== Protein content of untreated cultured primary mouse mast cells (rows 1–274 of 6577) ==

Primary mast cells from mice were matured in culture and lysed whole, without any added stimulus. They serve as the baseline for a study of how IgE, IL-4 and IL-33 reshape mast cell proteins, and of which mediators, such as the macrophage growth factor Csf1, mast cells store and release.

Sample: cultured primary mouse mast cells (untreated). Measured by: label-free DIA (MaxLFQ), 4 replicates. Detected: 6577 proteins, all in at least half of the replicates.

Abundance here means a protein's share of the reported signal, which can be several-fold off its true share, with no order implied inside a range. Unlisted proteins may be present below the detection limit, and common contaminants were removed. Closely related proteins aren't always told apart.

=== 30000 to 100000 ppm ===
Symbol,Accession,Description
Actb,P60710,"Actin, cytoplasmic 1"
H2ac4/H2ac6/H2ac7/…,C0HKE1,Histone H2A type 1-B
H2bc3,Q64475,Histone H2B type 1-B

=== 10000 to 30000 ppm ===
Gene,Protein id,Name
Cd63,P41731,CD63 antigen
Cpa3,P15089,Mast cell carboxypeptidase A
Eef1a1,P10126,Elongation factor 1-alpha 1
H1-2,P15864,Histone H1.2
H3f3a,F8WI35,Histone H3
H4c1,P62806,Histone H4
Mcpt3,P21843,Mast cell protease 3
Mcpt4,P21812,Mast cell protease 4

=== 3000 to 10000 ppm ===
Gene,Accession,Protein
Actbl2,Q8BFZ3,Beta-actin-like protein 2
Ahnak,E9Q616,AHNAK nucleoprotein (desmoyokin)
Ahnak2,A0A7N9VR94,AHNAK nucleoprotein 2
Anpep,P97449,Aminopeptidase N
Arhgdib,Q61599,Rho GDP-dissociation inhibitor 2
Basp1,Q91XV3,Brain acid soluble protein 1
Cfl1,P18760,Cofilin-1
Cma1,P21844,Chymase
Gapdh,P16858,Glyceraldehyde-3-phosphate dehydrogenase
Gm2a,Q60648,Ganglioside GM2 activator
H1-4,P43274,Histone H1.4
H1-5,P43276,Histone H1.5
Hspa5,P20029,Endoplasmic reticulum chaperone BiP
Hspa8,P63017,Heat shock cognate 71 kDa protein
Lamp2,P17047,Lysosome-associated membrane glycoprotein 2
Lcp1,Q61233,Plastin-2
Lgals1,P16045,Galectin-1
Msn,P26041,Moesin
Npc2,Q9Z0J0,NPC intracellular cholesterol transporter 2
Npm1,Q61937,Nucleophosmin
Pdia3,P27773,Protein disulfide-isomerase A3
Pkm,P52480,Pyruvate kinase PKM
Ppia,P17742,Peptidyl-prolyl cis-trans isomerase A
Rac2,Q05144,Ras-related C3 botulinum toxin substrate 2
Rps27a,P62983,Ubiquitin-ribosomal protein eS31 fusion protein
S100a6,P14069,Protein S100-A6
Serpinb1a,Q9D154,Leukocyte elastase inhibitor A
Tagln2,Q9WVA4,Transgelin-2
Tpm3,P21107,Tropomyosin alpha-3 chain
Tpsb2,P21845,Tryptase beta-2
Tuba1c,P68373,Tubulin alpha-1C chain
Tuba4a,P68368,Tubulin alpha-4A chain
Vim,P20152,Vimentin
Ywhaz,P63101,14-3-3 protein zeta/delta

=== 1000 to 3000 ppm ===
Gene name,Protein id,Description
Acta1,P68134,"Actin, alpha skeletal muscle"
Aldoa,P05064,Fructose-bisphosphate aldolase A
Anp32a,O35381,Acidic leucine-rich nuclear phosphoprotein 32 family member A
Anp32b,Q9EST5,Acidic leucine-rich nuclear phosphoprotein 32 family member B
Anxa5,P48036,Annexin A5
Aprt,P08030,Adenine phosphoribosyltransferase
Arhgdia,Q99PT1,Rho GDP-dissociation inhibitor 1
Arpc5,Q9CPW4,Actin-related protein 2/3 complex subunit 5
Atp5a1,D3Z6F5,ATP synthase subunit alpha
Atp5f1b,P56480,"ATP synthase F(1) complex catalytic subunit beta, mitochondrial"
Atpif1,E9PV44,ATP synthase F1 subunit epsilon
Calm3,P0DP28,Calmodulin-3
Calr,P14211,Calreticulin
Capg,P24452,Macrophage-capping protein
Capza1,P47753,F-actin-capping protein subunit alpha-1
Cdc42,P60766,Cell division control protein 42 homolog
Clic1,Q9Z1Q5,Chloride intracellular channel protein 1
Clip2,Q9Z0H8,CAP-Gly domain-containing linker protein 2
Coro1a,O89053,Coronin-1A
Cotl1,Q9CQI6,Coactosin-like protein
Cox5a,P12787,"Cytochrome c oxidase subunit 5A, mitochondrial"
Cox6b1,P56391,Cytochrome c oxidase subunit 6B1
Cuta,Q9CQ89,Protein CutA
Dpysl2,O08553,Dihydropyrimidinase-related protein 2
Eef2,P58252,Elongation factor 2
Eif5a,P63242,Eukaryotic translation initiation factor 5A-1
Eno1,P17182,Alpha-enolase
Flnb,Q80X90,Filamin-B
Gna13,P27601,Guanine nucleotide-binding protein subunit alpha-13
Gng2,P63213,Guanine nucleotide-binding protein G(I)/G(S)/G(O) subunit gamma-2
Gsn,P13020,Gelsolin
Gzmb,P04187,"Granzyme B(G,H)"
H1-0,P10922,Histone H1.0
H1-1,P43275,Histone H1.1
Hcls1,P49710,Hematopoietic lineage cell-specific protein
Hexb,P20060,Beta-hexosaminidase subunit beta
Hint1,P70349,Adenosine 5'-monophosphoramidase HINT1
Hmgb1,P63158,High mobility group protein B1
Hnrnpa2b1,O88569,Heterogeneous nuclear ribonucleoproteins A2/B1
Hnrnpa3,Q8BG05,Heterogeneous nuclear ribonucleoprotein A3
Hnrnpab,Q99020,Heterogeneous nuclear ribonucleoprotein A/B
Hnrnpc,Q9Z204,Heterogeneous nuclear ribonucleoproteins C1/C2
Hnrnpd,Q60668,Heterogeneous nuclear ribonucleoprotein D0
Hnrnpk,P61979,Heterogeneous nuclear ribonucleoprotein K
Hnrnpu,Q8VEK3,Heterogeneous nuclear ribonucleoprotein U
Hsp90ab1,P11499,Heat shock protein HSP 90-beta
Hsp90b1,P08113,Endoplasmin
Hspe1,Q64433,"10 kDa heat shock protein, mitochondrial"
Iqgap1,Q9JKF1,Ras GTPase-activating-like protein IQGAP1
Itm2b,O89051,Integral membrane protein 2B
Ldha,P06151,L-lactate dehydrogenase A chain
Lmna,P48678,Prelamin-A/C
M6pr,P24668,Cation-dependent mannose-6-phosphate receptor
Mif,P34884,Macrophage migration inhibitory factor
Myh9,Q8VDD5,Myosin-9
Myl6,Q60605,Myosin light polypeptide 6
Nme1,P15532,Nucleoside diphosphate kinase A
Nme2,Q01768,Nucleoside diphosphate kinase B
Osbpl8,B9EJ86,Oxysterol-binding protein-related protein 8
P4hb,P09103,Protein disulfide-isomerase
Pdia6,Q922R8,Protein disulfide-isomerase A6
Pfn1,P62962,Profilin-1
Pias4,Q9JM05,E3 SUMO-protein ligase PIAS4
Pla2g7,Q60963,Platelet-activating factor acetylhydrolase
Plscr1,Q9JJ00,Phospholipid scramblase 1
Prdx1,P35700,Peroxiredoxin-1
Prdx4,O08807,Peroxiredoxin-4
Psap,Q61207,Prosaposin
Ptma,P26350,Prothymosin alpha
Ptms,Q9D0J8,Parathymosin
Rab7a,P51150,Ras-related protein Rab-7a
Rab8b,P61028,Ras-related protein Rab-8B
Rhoa,Q9QUI0,Transforming protein RhoA
Rpl10,Q6ZWV3,Large ribosomal subunit protein uL16
Rpl12,P35979,Large ribosomal subunit protein uL11
Rpl13,P47963,Large ribosomal subunit protein eL13
Rpl7a,P12970,Large ribosomal subunit protein eL8
Rplp1,P47955,Large ribosomal subunit protein P1
Rplp2,P99027,Large ribosomal subunit protein P2
Rps14,P62264,Small ribosomal subunit protein uS11
Rps21,Q9CQR2,Small ribosomal subunit protein eS21
Rps4x,P62702,Small ribosomal subunit protein eS4
Rps6,P62754,Small ribosomal subunit protein eS6
Rps8,P62242,Small ribosomal subunit protein eS8
Scin,Q60604,Scinderin
Sod1,P08228,Superoxide dismutase [Cu-Zn]
Spn,P15702,Leukosialin
Sqstm1,Q64337,Sequestosome-1
Srsf2,Q62093,Serine/arginine-rich splicing factor 2
Stmn1,P54227,Stathmin
Tkt,P40142,Transketolase
Tln1,P26039,Talin-1
Tubb4b,P68372,Tubulin beta-4B chain
Txn,P10639,Thioredoxin
Vamp8,O70404,Vesicle-associated membrane protein 8
Vat1,Q62465,Synaptic vesicle membrane protein VAT-1 homolog
Vcp,Q01853,Transitional endoplasmic reticulum ATPase
Vwa5a,Q99KC8,von Willebrand factor A domain-containing protein 5A
Ybx1,P62960,Y-box-binding protein 1

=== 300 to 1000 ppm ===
Gene name,Accession,Description
Actn4,P57780,Alpha-actinin-4
Adgre5,Q9Z0M6,Adhesion G protein-coupled receptor E5
Adk,P55264,Adenosine kinase
Ak2,Q9WTP6,"Adenylate kinase 2, mitochondrial"
Aldh2,P47738,"Aldehyde dehydrogenase, mitochondrial"
Alox5,P48999,Polyunsaturated fatty acid 5-lipoxygenase
Anxa6,P14824,Annexin A6
Arf2,Q8BSL7,ADP-ribosylation factor 2
Arhgap30,Q640N3,Rho GTPase-activating protein 30
Atp1b3,P97370,Sodium/potassium-transporting ATPase subunit beta-3
Atp5f1d,Q9D3D9,"ATP synthase F(1) complex subunit delta, mitochondrial"
Atp5me,Q06185,"ATP synthase F(0) complex subunit e, mitochondrial"
Atp5pf,P97450,"ATP synthase peripheral stalk subunit F6, mitochondrial"
AW551984,Q8BGF0,Expressed sequence AW551984
Calu,O35887,Calumenin
Canx,P35564,Calnexin
Cap1,P40124,Adenylyl cyclase-associated protein 1
Cd34,Q64314,Hematopoietic progenitor cell antigen CD34
Cd44,P15379,CD44 antigen
Chmp4b,Q9D8B3,Charged multivesicular body protein 4b
Cisd2,Q9CQB5,CDGSH iron-sulfur domain-containing protein 2
Clta,O08585,Clathrin light chain A
Cmpk1,Q9DBP5,UMP-CMP kinase
Comt,O88587,Catechol O-methyltransferase
Cox5b,P19536,"Cytochrome c oxidase subunit 5B, mitochondrial"
Csf2rb2,P26954,Interleukin-3 receptor class 2 subunit beta
Cyb5a,P56395,Cytochrome b5
Cyb5b,Q9CQX2,Cytochrome b5 type B
Cycs,P62897,"Cytochrome c, somatic"
Dbi,P31786,Acyl-CoA-binding protein
Eif4b,Q8BGD9,Eukaryotic translation initiation factor 4B
Ero1a,Q8R180,ERO1-like protein alpha
Evi2b,Q8VD58,Protein EVI2B
Fcer1g,P20491,High affinity immunoglobulin epsilon receptor subunit gamma
Fkbp2,P45878,Peptidyl-prolyl cis-trans isomerase FKBP2
Flna,Q8BTM8,Filamin-A
Ftl1,P29391,Ferritin light chain 1
Glud1,P26443,"Glutamate dehydrogenase 1, mitochondrial"
Gng5,Q80SZ7,Guanine nucleotide-binding protein G(I)/G(S)/G(O) subunit gamma-5
Grn,P28798,Progranulin
H2-D1,P01899,"H-2 class I histocompatibility antigen, D-B alpha chain"
H2az1/H2az2,P0C0S6,Histone H2A.Z
Hdgf,P51859,Hepatoma-derived growth factor
Hmgb2,P30681,High mobility group protein B2
Hnrnph1,O35737,Heterogeneous nuclear ribonucleoprotein H
Hspa4,Q61316,Heat shock 70 kDa protein 4
Hspa9,P38647,"Stress-70 protein, mitochondrial"
Hspd1,P63038,"60 kDa heat shock protein, mitochondrial"
Khsrp,Q3U0V1,Far upstream element-binding protein 2
Lasp1,Q61792,LIM and SH3 domain protein 1
Lcp2,Q60787,Lymphocyte cytosolic protein 2
Lmnb1,P14733,Lamin-B1
Lrrc59,Q922Q8,Leucine-rich repeat-containing protein 59
Mcpt2,P15119,Mast cell protease 2
Mtpn,P62774,Myotrophin
Myl12a,Q6ZWQ9,"Myosin, light chain 12A, regulatory, non-sarcomeric"
Nans,Q99J77,N-acetylneuraminate-9-phosphate synthase
Ncstn,P57716,Nicastrin
Nherf1,P70441,Na(+)/H(+) exchange regulatory cofactor NHE-RF1
Niban2,Q8R1F1,Protein Niban 2
Nucb1,Q02819,Nucleobindin-1
Park7,Q99LX0,Parkinson disease protein 7 homolog
Pcbp1,P60335,Poly(rC)-binding protein 1
Pgam1,Q9DBJ1,Phosphoglycerate mutase 1
Ppa1,Q9D819,Inorganic pyrophosphatase
Ppib,P24369,Peptidyl-prolyl cis-trans isomerase B
Prkacb,P68181,cAMP-dependent protein kinase catalytic subunit beta
Prkcb,P68404,Protein kinase C beta type
Psme1,P97371,Proteasome activator complex subunit 1
Ptk2b,Q9QVP9,Protein-tyrosine kinase 2-beta
Rab27b,Q99P58,Ras-related protein Rab-27B
Rab5c,P35278,Ras-related protein Rab-5C
Rac1,P63001,Ras-related C3 botulinum toxin substrate 1
Ran,P62827,GTP-binding nuclear protein Ran
Ranbp1,P34022,Ran-specific GTPase-activating protein
Rap1a,P62835,Ras-related protein Rap-1A
Rbm3,O89086,RNA-binding protein 3
Rpl10a,P53026,Large ribosomal subunit protein uL1
Rpl14,Q9CR57,Large ribosomal subunit protein eL14
Rpl15,Q9CZM2,Large ribosomal subunit protein eL15
Rpl17,Q9CPR4,Large ribosomal subunit protein uL22
Rpl19,P84099,Large ribosomal subunit protein eL19
Rpl22,P67984,Large ribosomal subunit protein eL22
Rpl23,P62830,Large ribosomal subunit protein uL14
Rpl23a,P62751,Large ribosomal subunit protein uL23
Rpl27a,P14115,Large ribosomal subunit protein uL15
Rpl3,P27659,Large ribosomal subunit protein uL3
Rpl31,P62900,Large ribosomal subunit protein eL31
Rpl4,Q9D8E6,Large ribosomal subunit protein uL4
Rpl5,P47962,Large ribosomal subunit protein uL18
Rpl6,P47911,Large ribosomal subunit protein eL6
Rpl7,P14148,Large ribosomal subunit protein uL30
Rpl8,P62918,Large ribosomal subunit protein uL2
Rps12,P63323,Small ribosomal subunit protein eS12
Rps17,P63276,Small ribosomal subunit protein eS17
Rps18,P62270,Small ribosomal subunit protein uS13
Rps19,Q9CZX8,Small ribosomal subunit protein eS19
Rps23,P62267,Small ribosomal subunit protein uS12
Rps25,P62852,Small ribosomal subunit protein eS25
Rps27,Q6ZWU9,Small ribosomal subunit protein eS27
Rps27l,Q6ZWY3,Small ribosomal subunit protein eS27-like
Rps3,P62908,Small ribosomal subunit protein uS3
Rps3a,P97351,Small ribosomal subunit protein eS1
Rps5,P97461,Small ribosomal subunit protein uS7
Rtn4,Q99P72,Reticulon-4
S100a11,P50543,Protein S100-A11
S100a13,P97352,Protein S100-A13
S100a4,P07091,Protein S100-A4
Scp2,P32020,Sterol carrier protein 2
Sec61b,Q9CQS8,Protein transport protein Sec61 subunit beta
Serbp1,Q9CY58,SERPINE1 mRNA-binding protein 1
Sfpq,Q8VIJ6,"Splicing factor, proline- and glutamine-rich"
Sh3bgrl3,Q91VW3,SH3 domain-binding glutamic acid-rich-like protein 3
Slc25a5,P51881,ADP/ATP translocase 2
Slc3a2,P10852,Amino acid transporter heavy chain SLC3A2
Snap23,O09044,Synaptosomal-associated protein 23
Ssr1,Q9CY50,Translocon-associated protein subunit alpha
Stip1,Q60864,Stress-induced-phosphoprotein 1
Sub1,P11031,Activated RNA polymerase II transcriptional coactivator p15
Taldo1,Q93092,Transaldolase
Tbca,P48428,Tubulin-specific chaperone A
Tmpo,Q61033,"Lamina-associated polypeptide 2, isoforms alpha/zeta"
Top1,Q04750,DNA topoisomerase 1
Tpi1,P17751,Triosephosphate isomerase
Tpm4,Q6IRU2,Tropomyosin alpha-4 chain
Trim28,Q62318,Transcription intermediary factor 1-beta
Tubb5,P99024,Tubulin beta-5 chain
Ube2v2,Q9D2M8,Ubiquitin-conjugating enzyme E2 variant 2
Ubxn1,Q922Y1,UBX domain-containing protein 1
Zyx,Q62523,Zyxin

Granule cargo ranks near the top next to actin and histones. This includes the mast cell proteases Mcpt3 and Mcpt4, carboxypeptidase A3, tryptase beta-2 and chymase, along with the granule membrane marker CD63. This mix is typical of connective-tissue-type mast cells.